**Neurospora crassa NCU03061, Translation initiation factor RLI1**

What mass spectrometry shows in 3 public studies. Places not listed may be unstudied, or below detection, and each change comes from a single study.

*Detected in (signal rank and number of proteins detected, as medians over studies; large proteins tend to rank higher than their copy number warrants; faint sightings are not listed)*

  conidia; #220 of 3600 (1 study)
  mycelium; #240 of 3600 (1 study)
  cultured cells; #380 of 3200 (2 studies, 270 to 490)